# Cupriavidus necator H16_B2345, PRC domain-containing protein [Q0JYP7]

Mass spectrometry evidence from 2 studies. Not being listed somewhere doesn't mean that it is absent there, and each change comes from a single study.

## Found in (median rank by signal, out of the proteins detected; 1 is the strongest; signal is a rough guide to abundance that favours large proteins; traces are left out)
• cultured cells [#1400 of 3100 (2 studies, 1000 to 1800)]

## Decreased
• dilution rate 0.25 per h vs 0.05 per h, both fructose-limited [Cupriavidus necator H16 cells from substrate-limited chemostats]: 3.4× (n=4)
• dilution rate 0.25 per h vs 0.05 per h, both formate-limited [Cupriavidus necator H16 cells from substrate-limited chemostats]: 4× (n=4)
• 5% CO2 vs 0.05% CO2 [Cupriavidus necator H16 strain 2071 autotrophic cultures]: 4.3× (n=3)